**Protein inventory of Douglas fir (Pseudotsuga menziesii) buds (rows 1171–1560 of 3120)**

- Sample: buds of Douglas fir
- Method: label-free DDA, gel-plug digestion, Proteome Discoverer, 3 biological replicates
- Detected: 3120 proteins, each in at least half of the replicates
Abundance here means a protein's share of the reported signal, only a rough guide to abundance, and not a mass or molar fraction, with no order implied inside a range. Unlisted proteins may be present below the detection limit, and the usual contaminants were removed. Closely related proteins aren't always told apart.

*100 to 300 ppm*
PSME_00000168-RA (villin-3); PSME_00000169-RA (villin-3); PSME_00000513-RA (protein DJ-1 homolog D-like isoform X2); PSME_00000817-RA (SAL1 phosphatase-like); PSME_00001044-RA (topless-related protein 1 isoform X1); PSME_00001162-RA (sucrose synthase 2); PSME_00001416-RA (sulfite oxidase-like isoform X2); PSME_00001565-RA (probable phospholipid hydroperoxide glutathione peroxidase); PSME_00001595-RA (acidic leucine-rich nuclear phosphoprotein 32-related protein); PSME_00001915-RA (thiol protease aleurain-like).
PSME_00002360-RA (lactoylglutathione lyase); PSME_00002465-RA (acetylornithine deacetylase-like); PSME_00002475-RA (cytochrome b6-f complex iron-sulfur subunit 2, chloroplastic); PSME_00002673-RA (sister chromatid cohesion 1 protein 4); PSME_00003973-RA (ABC transporter F family member 3); PSME_00004027-RA (30S ribosomal protein S1, chloroplastic-like isoform X3); PSME_00004334-RA (dentin sialophosphoprotein-like isoform X4); PSME_00004358-RA (serine hydroxymethyltransferase 4 isoform X1); PSME_00004838-RA (vacuolar ATP synthase subunit C, putative); PSME_00004883-RA (carbonic anhydrase 2-like).
PSME_00005262-RA (bifunctional UDP-glucose 4-epimerase and UDP-xylose 4-epimerase 1 isoform X2); PSME_00005505-RA (nitrile-specifier protein 5); PSME_00005540-RA (probably inactive leucine-rich repeat receptor-like protein kinase IMK2); PSME_00005921-RA (isoleucyl-tRNA synthetase family protein); PSME_00006155-RA (probable Xaa-Pro aminopeptidase P); PSME_00006540-RA (MICOS complex subunit Mic10); PSME_00006766-RA (acyl-coenzyme A thioesterase 9, mitochondrial); PSME_00006796-RA (U2 small nuclear ribonucleoprotein B''); PSME_00007510-RA (GDSL esterase/lipase At4g01130-like); PSME_00007744-RA (probable inactive receptor kinase At5g10020).
PSME_00008017-RA (poly(rC)-binding protein 1 isoform X1); PSME_00008386-RA (beta-galactosidase 8); PSME_00008439-RA (protein SLOW GREEN 1, chloroplastic); PSME_00008982-RA (phosphoribosylglycinamide formyltransferase, chloroplastic); PSME_00009107-RA (dynamin-related protein 3A); PSME_00009243-RA (aldehyde dehydrogenase family 3 member F1); PSME_00010698-RA (flap endonuclease-1, putative); PSME_00010871-RA (2,3-bisphosphoglycerate-independent phosphoglycerate mutase, putative); PSME_00011197-RA (ras GTPase-activating protein-binding protein 1-like); PSME_00011482-RA (alpha-amylase-like).
PSME_00011872-RA (Fatty acid biosynthesis 1 isoform 1); PSME_00012511-RA (NAD-dependent malic enzyme 62 kDa isoform, mitochondrial-like); PSME_00013038-RA (66 kDa stress protein isoform X1); PSME_00013307-RA (translation initiation factor IF-2, chloroplastic-like); PSME_00013820-RA (DEAD-box ATP-dependent RNA helicase 7); PSME_00013828-RA (beta-adaptin-like protein C); PSME_00014088-RA (ATP synthase CF1 alpha subunit (chloroplast) (chloroplast)); PSME_00014943-RA (endoglucanase 3-like isoform X1); PSME_00015001-RA (villin-3); PSME_00015538-RA (probable N-acetyl-gamma-glutamyl-phosphate reductase, chloroplastic).
PSME_00015601-RA (hexokinase-2-like); PSME_00015789-RA (4-diphosphocytidyl-2-C-methyl-D-erythritol kinase, chloroplastic/chromoplastic-like); PSME_00015940-RA (glutathione S-transferase L3-like); PSME_00017103-RA; PSME_00017209-RA (cyclin-dependent kinases regulatory subunit 1); PSME_00017914-RA (acyl-CoA-binding domain-containing protein 4-like isoform X3); PSME_00018077-RA (ER membrane protein complex subunit 8/9 homolog); PSME_00018305-RA (probable nucleoredoxin 1); PSME_00018336-RA (alpha-galactosidase); PSME_00018457-RA (T-complex protein 1 subunit beta-like).
PSME_00018749-RA (LOW QUALITY PROTEIN: GMP synthase); PSME_00019029-RA (phosphoribosylaminoimidazole carboxylase, chloroplastic); PSME_00019243-RA (GMP synthase); PSME_00019295-RA (probable inactive receptor kinase At2g26730); PSME_00019358-RA (allene oxide cyclase 2, chloroplastic); PSME_00019362-RA (ubiquitin carboxyl-terminal hydrolase isozyme L3 isoform X1); PSME_00020111-RA (Ubiquitin-conjugating enzyme 36 isoform 2); PSME_00020471-RA (40S ribosomal protein S6); PSME_00020768-RA (calcium-binding and coiled-coil domain-containing protein 1 isoform X2); PSME_00020934-RA (hydroxyacylglutathione hydrolase cytoplasmic).
PSME_00021596-RA (U1 small nuclear ribonucleoprotein A-like isoform X1); PSME_00021737-RA (Mercaptopyruvate sulfurtransferase 1 isoform 3); PSME_00022064-RA (cyprosin); PSME_00023630-RA (caffeoylshikimate esterase-like isoform X1); PSME_00023672-RA (eukaryotic translation initiation factor 3 subunit B-like); PSME_00024738-RA (cationic peroxidase 1-like); PSME_00024977-RA (succinate-semialdehyde dehydrogenase, mitochondrial isoform X2); PSME_00025152-RA (benzyl alcohol O-benzoyltransferase); PSME_00025544-RA (putative glucose-6-phosphate 1-epimerase); PSME_00025735-RA (50S ribosomal protein L11, chloroplastic isoform X2).
PSME_00025971-RA (methionine aminopeptidase 1A); PSME_00025997-RA (peptide methionine sulfoxide reductase B5-like isoform X1); PSME_00026021-RA (carboxypeptidase Y-like); PSME_00026808-RA (60S ribosomal protein L30-like); PSME_00027039-RA (hexokinase); PSME_00027173-RA; PSME_00027711-RA (eukaryotic translation initiation factor 2 subunit beta isoform X1); PSME_00027809-RA (3-dehydroquinate synthase, chloroplastic); PSME_00027907-RA (elongation factor P-like); PSME_00027914-RA (arogenate dehydratase/prephenate dehydratase 1, chloroplastic-like isoform X5).
PSME_00028046-RA (NADH dehydrogenase); PSME_00028197-RA (glycine--tRNA ligase 1, mitochondrial-like); PSME_00028317-RA (NADH-cytochrome b5 reductase-like protein); PSME_00028627-RA (probable xyloglucan endotransglucosylase/hydrolase protein B); PSME_00028690-RA (probable serine/threonine-protein kinase At4g35230); PSME_00029109-RA (protein HOTHEAD-like); PSME_00029503-RA (tRNA (cytosine(34)-C(5))-methyltransferase); PSME_00029654-RA (Calcium-dependent phosphotriesterase superfamily protein); PSME_00029877-RA (alpha carbonic anhydrase 7); PSME_00030482-RA (probable glutamyl endopeptidase, chloroplastic isoform X3).
PSME_00031268-RA (aspartic proteinase nepenthesin-2); PSME_00031431-RA (U3 small nucleolar RNA-associated protein 18 homolog); PSME_00031559-RA (probable methyltransferase PMT21); PSME_00032181-RA (superoxide dismutase); PSME_00032667-RA (histone acetyltransferase type B catalytic subunit); PSME_00032965-RA (protease Do-like 7 isoform X2); PSME_00033304-RA (60S ribosomal protein L35-like); PSME_00033320-RA (glycine-rich RNA-binding protein 6, mitochondrial); PSME_00033524-RA (L-type lectin-domain containing receptor kinase IV.4-like); PSME_00034140-RA (probable polygalacturonase isoform X2).
PSME_00035254-RA (probable non-specific lipid-transfer protein 3); PSME_00035279-RA (bifunctional L-3-cyanoalanine synthase/cysteine synthase 2, mitochondrial isoform X1); PSME_00035382-RA (ATP-dependent zinc metalloprotease FTSH 5, mitochondrial); PSME_00035525-RA (EH domain-containing protein 1-like isoform X2); PSME_00035642-RA (sucrose nonfermenting 4-like protein isoform X2); PSME_00036862-RA (thaumatin-like protein 1); PSME_00036920-RA (nucleolar protein 56-like); PSME_00037059-RA (coproporphyrinogen-III oxidase 1, chloroplastic); PSME_00037499-RA (37S ribosomal protein S9, mitochondrial); PSME_00037712-RA (Tetratricopeptide repeat protein 1).
PSME_00038014-RA (protein couch potato-like); PSME_00038428-RA (chloride conductance regulatory protein ICln); PSME_00038635-RA (TOM1-like protein 2); PSME_00039708-RA; PSME_00039787-RA (not_annotated); PSME_00039818-RA (stress-related protein-like); PSME_00041186-RA (protein HOTHEAD-like isoform X1); PSME_00041811-RA (serine/threonine-protein phosphatase BSL3); PSME_00042388-RA (mitochondrial uncoupling protein 1-like); PSME_00042587-RA (2-alkenal reductase (NADP(+)-dependent)-like).
PSME_00042722-RA (UPF0678 fatty acid-binding protein-like protein At1g79260); PSME_00044312-RA (beta-adaptin-like protein A); PSME_00044683-RA (ran-binding protein 10-like isoform X2); PSME_00045104-RA (synaptotagmin-2); PSME_00045638-RA (60S ribosomal protein L13-1); PSME_00045686-RA (lon protease homolog, mitochondrial-like, partial); PSME_00045787-RA (mitochondrial carnitine/acylcarnitine carrier-like protein); PSME_00047444-RA (aminoacyl tRNA synthase complex-interacting multifunctional protein 1); PSME_00047468-RA (probable nucleoredoxin 1); PSME_00047911-RA (calmodulin).
PSME_00048254-RA (60S ribosomal protein L32-1); PSME_00048518-RA (protein disulfide isomerase-like 1-6 isoform X7); PSME_00048526-RA (ubiquitin-fold modifier-conjugating enzyme 1); PSME_00048528-RA (probable inactive purple acid phosphatase 29-like isoform X1); PSME_00048815-RA (DNA-directed RNA polymerases II, IV and V subunit 3); PSME_00049304-RA (probable leucine-rich repeat receptor-like protein kinase At1g35710); PSME_00050402-RA (2-methylene-furan-3-one reductase); PSME_00050927-RA (pathogenesis-related protein bet V I family protein); PSME_00051936-RA (IAA-amino acid hydrolase ILR1-like 6); PSME_00052009-RA (truncated FRIGIDA-like protein 1).
PSME_00052718-RA (photosystem II 10 kDa polypeptide, chloroplastic); PSME_00052884-RA (EH domain-containing protein 1-like); PSME_00053956-RA (L-gulonolactone oxidase-like); PSME_00054409-RA (Eukaryotic aspartyl protease family protein, putative isoform 4, partial); PSME_00054524-RA (chlorophyll a-b binding protein 151, chloroplastic); PSME_00055596-RA (glycine-rich RNA-binding protein 7-like); PSME_00055637-RA (heat shock protein, putative); PSME_00056369-RA (50S ribosomal protein L6, chloroplastic-like); PSME_00056854-RA (glycylpeptide N-tetradecanoyltransferase 1).

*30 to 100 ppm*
PSME_00000005-RA (Alpha-crystallin domain 32.1, putative isoform 1); PSME_00000191-RA (probable receptor-like protein kinase At5g15080); PSME_00000198-RA (sorting nexin 1 isoform X1); PSME_00000479-RA (DNA helicase, TBP-interacting protein); PSME_00000589-RA (nuclear-pore anchor isoform X2); PSME_00000597-RA (molybdopterin biosynthesis protein CNX1); PSME_00000641-RA (Uncharacterized protein L484_007981); PSME_00000805-RA (acid phosphatase 1-like); PSME_00000974-RA (signal recognition particle receptor subunit beta-like); PSME_00001071-RA (alcohol dehydrogenase 1); PSME_00001081-RA (porphobilinogen deaminase, chloroplastic-like isoform X3); PSME_00001299-RA (tetraspanin-8); PSME_00001470-RA (proline synthase co-transcribed bacterial homolog protein isoform X2); PSME_00001805-RA (mitochondrial acidic protein MAM33-like); PSME_00001836-RA (serine/threonine-protein kinase TNNI3K-like); PSME_00001906-RA (2-oxoacid-dependent dioxygenase); PSME_00001960-RA (CTP synthase-like isoform X2); PSME_00002052-RA (Polymerase/histidinol phosphatase-like); PSME_00002358-RA (phosphoenolpyruvate carboxykinase); PSME_00002410-RA (4-hydroxy-3-methylbut-2-enyl diphosphate reductase, chloroplastic-like); PSME_00002434-RA (expansin-like protein precursor); PSME_00002622-RA (dnaJ homolog subfamily B member 4-like); PSME_00002804-RA (P-loop containing nucleoside triphosphate hydrolases superfamily protein isoform 2); PSME_00002982-RA (Uncharacterized protein L484_022390); PSME_00003185-RA (WPP domain-interacting protein 2); PSME_00003192-RA (EH domain-containing protein 1).
PSME_00003195-RA (photosystem II 44 kDa protein (chloroplast)); PSME_00003310-RA (ras-related protein Rab7); PSME_00003734-RA (aldo-keto reductase family 4 member C9); PSME_00003809-RA (Maf protein-like protein); PSME_00003877-RA (sucrose synthase 2); PSME_00005067-RA (target of Myb protein 1); PSME_00005258-RA (enolase); PSME_00005373-RA (endophilin-A1); PSME_00005399-RA (glutamine--tRNA ligase); PSME_00005401-RA (glutamine--tRNA ligase); PSME_00005427-RA (probable glycerophosphoryl diester phosphodiesterase 2); PSME_00005428-RA (glycerophosphodiester phosphodiesterase GDPDL6); PSME_00005684-RA (vignain-like); PSME_00005876-RA (protein transport protein SEC31 homolog B); PSME_00005937-RA (calnexin homolog); PSME_00006062-RA (116 kDa U5 small nuclear ribonucleoprotein component); PSME_00006079-RA (CBS domain-containing protein CBSX3, mitochondrial-like); PSME_00006102-RA (alpha-galactosidase isoform X3); PSME_00006195-RA (26S proteasome non-ATPase regulatory subunit 12 homolog A isoform X1); PSME_00006251-RA (26S proteasome regulatory subunit RPN13); PSME_00006299-RA (methylthioribose kinase); PSME_00006539-RA (ran-binding protein 10 isoform X1); PSME_00006600-RA (protein transport protein SEC16B homolog); PSME_00006668-RA (nuclear pore complex protein NUP155); PSME_00006762-RA (short-chain dehydrogenase reductase 2a-like); PSME_00006921-RA (N-alpha-acetyltransferase 16, NatA auxiliary subunit-like).
PSME_00006922-RA (N-alpha-acetyltransferase 15, NatA auxiliary subunit-like isoform X2); PSME_00006930-RA (translation elongation factor G, putative); PSME_00006978-RA (nucleolin); PSME_00007060-RA; PSME_00007173-RA (serine/threonine-protein phosphatase PP2A catalytic subunit); PSME_00007504-RA (histidinol dehydrogenase, chloroplastic isoform X1); PSME_00007509-RA (phosphoglycerate mutase-like protein 1); PSME_00007758-RA (subtilisin-like protease SBT5.3); PSME_00007847-RA (AP-2 complex subunit alpha-1); PSME_00007931-RA (LOW QUALITY PROTEIN: presequence protease 1, chloroplastic/mitochondrial-like, partial); PSME_00008062-RA (actin-depolymerizing factor 7-like); PSME_00008131-RA (protein WEAK CHLOROPLAST MOVEMENT UNDER BLUE LIGHT 1); PSME_00008482-RA (3-oxoacyl-synthase III); PSME_00008739-RA (not_annotated); PSME_00009045-RA (hypersensitive-induced response protein 1); PSME_00009105-RA (rab family GTPase); PSME_00009407-RA (LOW QUALITY PROTEIN: chromatin modification-related protein eaf-1-like); PSME_00009529-RA (general transcriptional corepressor ssn6 isoform X1); PSME_00009554-RA (protodermal factor 1-like); PSME_00009635-RA (glutathione S-transferase F10-like); PSME_00009806-RA (zeaxanthin epoxidase, chloroplastic-like); PSME_00010799-RA (phosducin-like protein 3 isoform X1); PSME_00010930-RA (heat shock protein 70); PSME_00011005-RA (importin beta-like SAD2); PSME_00011041-RA; PSME_00011144-RA (putative fructokinase-5 isoform X2).
PSME_00011204-RA (alcohol dehydrogenase 1-like); PSME_00011674-RA (haloacid dehalogenase-like hydrolase); PSME_00011903-RA (heat shock protein); PSME_00011968-RA (hemiasterlin resistant protein 1); PSME_00012645-RA (magnesium-chelatase subunit ChlI, chloroplastic); PSME_00012872-RA (Copper ion binding isoform 1); PSME_00013274-RA (glutathione synthetase, chloroplastic); PSME_00013355-RA (threonine--tRNA ligase, mitochondrial); PSME_00013611-RA (probable fructokinase-6, chloroplastic); PSME_00014085-RA (ribosomal protein S11 (chloroplast)); PSME_00014093-RA (alpha-galactosidase isoform X1); PSME_00014106-RA (chaperone protein ClpB3, chloroplastic isoform X2); PSME_00014107-RA (chaperone protein ClpB3, chloroplastic); PSME_00014205-RA (branched-chain amino acid aminotransferase, putative); PSME_00014314-RA (probable protein phosphatase 2C 52); PSME_00014359-RA (beta-fructofuranosidase, insoluble isoenzyme CWINV1); PSME_00014481-RA (kinesin-13A-like); PSME_00014555-RA (transcription factor BTF3 homolog 4-like isoform X2); PSME_00014571-RA (serine/threonine-protein phosphatase 5); PSME_00014937-RA (protein ASPARTIC PROTEASE IN GUARD CELL 2-like); PSME_00015002-RA (serine hydroxymethyltransferase, mitochondrial); PSME_00015016-RA (nuclear valosin-containing protein-like isoform X1); PSME_00015624-RA (probable inactive receptor kinase At5g58300); PSME_00015638-RA (vacuolar protein sorting-associated protein 4B-like); PSME_00015718-RA (3-isopropylmalate dehydrogenase 2, chloroplastic); PSME_00015755-RA (aldehyde dehydrogenase family 2 member C4 isoform X2).
PSME_00015956-RA (photosystem II stability/assembly factor HCF136, chloroplastic-like isoform X1); PSME_00015981-RA (ABC transporter F family member 1-like); PSME_00016260-RA (chaperone protein ClpB1); PSME_00016862-RA (histone acetyltransferase HAC1); PSME_00017072-RA (proteasome subunit alpha type, putative); PSME_00017126-RA (polyadenylation and cleavage factor homolog 4); PSME_00017170-RA (probable aldo-keto reductase 1-like); PSME_00017396-RA (ureidoglycolate hydrolase, putative); PSME_00017414-RA (peroxidase 41-like); PSME_00017503-RA (eukaryotic translation initiation factor 4E-1-like); PSME_00017606-RA (probable protein phosphatase 2C 59); PSME_00017674-RA (probable methyltransferase PMT14); PSME_00017758-RA (Plastid developmental protein DAG); PSME_00017836-RA (Expansin A1, ALPHA 1.2,EXPA1); PSME_00018088-RA (general transcription factor IIF subunit 2-like); PSME_00018127-RA (4-hydroxy-tetrahydrodipicolinate synthase, chloroplastic-like); PSME_00018616-RA (endoglucanase 24-like); PSME_00018679-RA (70 kDa peptidyl-prolyl isomerase-like isoform X1); PSME_00018920-RA (2-oxoglutarate dehydrogenase, mitochondrial-like); PSME_00018978-RA (probable methionine--tRNA ligase); PSME_00019009-RA (LETM1 and EF-hand domain-containing protein 1, mitochondrial); PSME_00019246-RA (monodehydroascorbate reductase, chloroplastic isoform X1); PSME_00019330-RA (reticulon-like protein B1); PSME_00019388-RA (nascent polypeptide-associated complex subunit alpha-like protein 1); PSME_00020125-RA (uricase-2); PSME_00020175-RA (uninformative).
PSME_00020212-RA (guanylate-binding protein 5); PSME_00020902-RA (bark storage protein A); PSME_00020958-RA (actin-7-like); PSME_00020959-RA (nucleolar protein 16); PSME_00021602-RA (17.1 kDa class II heat shock protein); PSME_00022177-RA (4-coumarate--CoA ligase 2 isoform X1); PSME_00022398-RA (cysteine desulfurase 2, chloroplastic); PSME_00022497-RA (CBS domain-containing protein CBSCBSPB3); PSME_00023026-RA (6-phosphofructo-2-kinase/fructose-2,6-bisphosphatase isoform X1); PSME_00023453-RA (probable protein phosphatase 2C 55); PSME_00023616-RA (tubulin gamma-1 chain); PSME_00023779-RA (probable phospholipid hydroperoxide glutathione peroxidase); PSME_00023908-RA (stem-specific protein TSJT1-like); PSME_00023993-RA (Ras-related protein RABE1c); PSME_00024073-RA; PSME_00024376-RA (mitogen-activated protein kinase kinase 6); PSME_00024602-RA (patellin-3); PSME_00025477-RA (L-galactono-1,4-lactone dehydrogenase, mitochondrial); PSME_00025634-RA (DNA ligase 1); PSME_00025796-RA (SEC1 family transport protein SLY1); PSME_00026049-RA (not_annotated); PSME_00026488-RA (Alpha-amylase isozyme 2A); PSME_00026580-RA (S-adenosylmethionine synthase 2); PSME_00026942-RA (pyruvate kinase isozyme A, chloroplastic); PSME_00027427-RA (protein MATERNALLY EXPRESSED GENE 5-like); PSME_00027596-RA (chlorophyll a-b binding protein 8, chloroplastic).
PSME_00027645-RA; PSME_00028941-RA (low-temperature-induced cysteine proteinase); PSME_00029160-RA (eukaryotic translation initiation factor 1A); PSME_00030154-RA ((+)-neomenthol dehydrogenase-like isoform X1); PSME_00031388-RA (probable prolyl 4-hydroxylase 3); PSME_00031543-RA (40S ribosomal protein S2-2-like); PSME_00031808-RA (Uncharacterized protein isoform 1); PSME_00032391-RA (exocyst complex component SEC10); PSME_00032446-RA (photosystem II 22 kDa protein, chloroplastic-like); PSME_00032525-RA (probable histone-arginine methyltransferase 1.3); PSME_00032984-RA (serine carboxypeptidase-like 27); PSME_00033826-RA (allene oxide cyclase 2, chloroplastic-like); PSME_00034293-RA (plastidial pyruvate kinase 2-like); PSME_00034559-RA (ribosomal protein S8 (chloroplast)); PSME_00034936-RA (protein TRIGALACTOSYLDIACYLGLYCEROL 2, chloroplastic-like isoform X1); PSME_00035590-RA (PTI1-like tyrosine-protein kinase 1 isoform X1); PSME_00035616-RA (desumoylating isopeptidase 1-like); PSME_00035817-RA (ras GTPase-activating protein-binding protein 1); PSME_00035833-RA (probable carboxylesterase 2); PSME_00035901-RA (glycine-rich cell wall structural protein-like); PSME_00037609-RA (lipoamide acyltransferase component of branched-chain alpha-keto acid dehydrogenase complex, mitochondrial); PSME_00037936-RA (BAG family molecular chaperone regulator 7-like); PSME_00038613-RA (receptor-like serine/threonine-protein kinase ALE2); PSME_00039171-RA (haloacid dehalogenase-like hydrolase domain-containing protein 3); PSME_00039273-RA (glutathione S-transferase F10-like); PSME_00040697-RA (LOW QUALITY PROTEIN: probable phosphomutase PMU1).
PSME_00040714-RA; PSME_00040980-RA (5-oxoprolinase); PSME_00041582-RA (protein FAM188A); PSME_00041793-RA (mannose-1-phosphate guanylyltransferase 1); PSME_00041897-RA (Bifunctional aspartokinase/homoserine dehydrogenase); PSME_00041914-RA (glycine--tRNA ligase 1, mitochondrial-like); PSME_00042465-RA (uninformative); PSME_00042975-RA (GMP synthase); PSME_00043294-RA (20 kDa chaperonin, chloroplastic); PSME_00043776-RA (heme-binding protein 2); PSME_00043956-RA (Nucleic acid-binding, OB-fold-like protein); PSME_00044018-RA (RNA and export factor-binding protein 2); PSME_00044181-RA (nitrilase-like protein 2); PSME_00044440-RA (endoglucanase 9); PSME_00044624-RA (glutelin type-A 1-like); PSME_00045070-RA (GDSL esterase/lipase At4g01130); PSME_00045229-RA (GDSL esterase/lipase At3g26430-like); PSME_00045612-RA (ABC transporter F family member 4-like); PSME_00046196-RA (ADP,ATP carrier protein 2, chloroplastic); PSME_00047097-RA (Acyl-activating enzyme 7); PSME_00047111-RA (transcription factor Pur-alpha 1-like isoform X1); PSME_00047154-RA (not_annotated); PSME_00047423-RA (auxin-repressed 12.5 kDa protein-like); PSME_00047486-RA (methylcrotonoyl-CoA carboxylase beta chain, mitochondrial); PSME_00047503-RA (2-methylene-furan-3-one reductase-like); PSME_00047569-RA (glucan endo-1,3-beta-glucosidase-like).
PSME_00047600-RA (glucan endo-1,3-beta-glucosidase 3 isoform X2); PSME_00048085-RA (acetylglutamate kinase, chloroplastic isoform X3); PSME_00048296-RA (protein HOTHEAD-like); PSME_00048542-RA (peroxidase 17-like); PSME_00049737-RA (actin); PSME_00050277-RA (Peptidyl-prolyl cis-trans isomerase Pin1); PSME_00050511-RA (eukaryotic translation initiation factor 3 subunit C); PSME_00050706-RA; PSME_00050779-RA (protein SUPPRESSOR OF GENE SILENCING 3-like); PSME_00050816-RA (phenazine biosynthesis-like domain-containing protein 2); PSME_00051095-RA (UDP-glucosyl transferase 73C3); PSME_00051129-RA (ubiquitin carboxyl-terminal hydrolase isozyme L5-like); PSME_00051235-RA (2-methyl-6-phytyl-1,4-hydroquinone methyltransferase, chloroplastic-like); PSME_00051690-RA (60S ribosomal protein L15-1); PSME_00052443-RA (allene oxide synthase); PSME_00052690-RA (galacturonosyltransferase 8); PSME_00053002-RA (not_annotated); PSME_00053443-RA (2-Cys peroxiredoxin BAS1, chloroplastic); PSME_00055339-RA (probable glutathione S-transferase); PSME_00055987-RA (putative GDP-L-fucose synthase 2); PSME_00056352-RA (probable prefoldin subunit 2); PSME_00056531-RA (probable acetyltransferase NATA1-like); PSME_00056615-RA (arogenate dehydratase/prephenate dehydratase 6, chloroplastic-like).